Title: Putative glutamine amidotransferase like class 1 domain containing 3A-like1 (GATD3AL1) in Gallus gallus

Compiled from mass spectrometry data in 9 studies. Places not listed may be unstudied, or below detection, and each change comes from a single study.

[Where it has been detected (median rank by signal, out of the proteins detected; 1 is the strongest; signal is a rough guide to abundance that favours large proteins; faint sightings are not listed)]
• brain | rank 200 of 6300 (1 study)
• liver | rank 350 of 5300 (1 study)
• chondrogenic micromass culture | rank 470 of 5900 (1 study)
• bursa of Fabricius (Gallus gallus with Reticuloendotheliosis virus) | rank 620 of 5600 (1 study)
• midbrain | rank 650 of 5800 (1 study)
• breast muscle | rank 250 of 840 (2 studies, 140 to 360)
• DT40 cells | rank 940 of 4100 (1 study)
• embryonic fibroblasts | rank 1500 of 2300 (1 study)

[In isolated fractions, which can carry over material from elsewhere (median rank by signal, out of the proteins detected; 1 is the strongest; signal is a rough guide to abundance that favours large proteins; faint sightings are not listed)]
• DT40 cells, chromatin | rank 1100 of 4200 (1 study)

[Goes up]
• chondrogenic micromass cultures from chicken embryonic limb bud chondroprogenitor cells; day 15 vs day 1 of chondrogenic culture: 2.5x (n=3)
• chondrogenic micromass cultures from chicken embryonic limb bud chondroprogenitor cells; day 6 vs day 1 of chondrogenic culture: 1.5x (n=3)